**Subcellular compartment assignments of proteins in human U2OS cells 24 hours after hypertonic sorbitol stress (1 to 240 of 480)**

U2OS osteosarcoma cells were serum-starved and exposed to 500 mM sorbitol for one hour, which causes hypertonic stress and cell shrinkage. The sorbitol was then washed out, and cells were collected 24 hours later. Cells were separated by sequential fractionation into six subcellular fractions and analysed by data-independent acquisition mass spectrometry, and proteins were assigned to compartments from their fractionation profiles.

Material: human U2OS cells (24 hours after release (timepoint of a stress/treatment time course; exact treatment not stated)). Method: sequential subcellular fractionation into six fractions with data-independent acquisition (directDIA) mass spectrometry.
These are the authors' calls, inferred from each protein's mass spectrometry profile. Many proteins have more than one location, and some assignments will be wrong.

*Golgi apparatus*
  BPNT2
  FAM20B
  FUT8
  GALNT7
  GOLGA5
  GOLGB1
  GOLIM4
  HS2ST1
  MAN1A1
  MAN1A2
  MAN2A1
  MGAT1
  MGAT2
  QPCTL
  UXS1

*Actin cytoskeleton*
  ACTB
  ACTBL2
  ACTN1
  ACTR10
  ACTR2
  ACTR3
  ARPC1B
  ARPC2
  ARPC3
  ARPC4
  ARPC5
  ARPC5L
  CAP1 [annotated in UniProt as cell membrane]
  CAPZA1
  CAPZA2
  CAPZB
  CFL1
  CFL2
  CORO1B
  DCTN4
  FLNB
  FSCN1
  LASP1
  PFN1
  TLN2
  TMOD3
  TPM1
  TPM3
  TPM4

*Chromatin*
  BOD1L1
  BRD4
  DDX18
  H1-2
  H1-4
  HMGB2
  HMGB3
  KAT8
  MKI67
  MSH2
  MSH6
  ORC3
  RIF1
  SETD1A
  SMC1A
  SMC2
  SMC3
  SMC4
  SSRP1
  SUPT16H
  UTP4

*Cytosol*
  AARS1
  APRT
  ATG3
  CARS1
  CBR1
  CDC37
  CNDP2
  DCTPP1
  EIF2B3
  EIF3J
  EIF5B
  FAH
  GALE
  GALK1
  GART
  GBE1
  GET4
  GFUS
  GLO1
  GSS
  HPRT1
  HSPA4
  IMPA1
  MAT2A
  MVD
  NANS
  NRDC [annotated in UniProt as mitochondrion and cell projection]
  NT5C2
  PGLS
  PGM1
  PGM3
  PHGDH
  PPP6R1
  PRDX2
  PRPS1
  PSAT1
  QPRT
  SARS1
  SERPINB8
  SGTA
  SMS
  SRM
  TALDO1
  UBE2M

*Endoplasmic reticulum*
  ALG11
  ASPH
  ATP2A2
  B3GLCT
  CANX
  CNPY3
  COLGALT1
  CYP51A1
  DDOST
  DHCR7
  DHRS7B
  EMC3
  EPHX1
  ERLEC1
  ERLIN1
  ERMP1
  ERP29
  ERP44
  FKBP2
  GPAA1
  JAGN1
  LSS
  MIA3
  MINPP1
  MOGS
  P4HB
  PDIA3
  PDIA4
  PDIA5
  PIGS
  PLOD1
  PLOD2
  PLOD3
  POFUT1
  POGLUT3
  POR
  RCN1
  RDH11
  RPN1
  SEC61A1
  SEC61B
  SEC63
  SERPINH1
  SGPL1
  SLC27A4
  SPCS2
  SPCS3
  SPTLC1
  SRPRA
  SSR1
  STT3B
  TBL2
  TECR
  TMX1
  TMX3
  TXNDC12
  TXNDC5

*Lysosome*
  ARSA
  CTSA
  CTSB
  CTSD
  DNASE2
  DPP7
  FUCA1
  GAA
  GALNS
  GNS
  HEXA
  HEXB
  MAN2B1
  NAGA
  NAGLU
  PLA2G15
  PSAP
  SCARB2
  TPP1

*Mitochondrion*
  AARS2
  ABCB7
  ACAA2
  ACADSB
  ACAT1
  ACO2
  AGK
  AK4
  ALDH1B1
  ALDH1L2
  ALDH2
  ALDH4A1
  ALDH5A1
  ATP5F1C
  ATP5F1D
  ATP5MG
  ATP5PD
  ATP5PF
  BCAT2
  CLPP
  COQ9
  COX4I1
  COX6C
  CPT2
  CS
  CYC1
  DBT
  DLAT
  DLD
  ECHS1
  ECI1
  ETFA
  FDXR
  FECH
  GLUD1
  GPD2
  HADHA
  HIBCH
  IDH3A
  IDH3B
  IVD
  LARS2
  LETM1
  ME2
  MMUT
  MT-CO2
  MTHFD2
  MTIF2
  NADK2
  NDUFA10
  NDUFS2
  NDUFS7
  NDUFS8
  NDUFV2
  NNT

Collagen-processing enzymes (PLOD1, COLGALT1, SERPINH1) in the ER and a broad set of lysosomal hydrolases fit a mesenchymal-derived cell line. Ribosomal proteins have been reported to relocate after hypertonic stress, so their compartment label describes their overall distribution rather than a fixed location.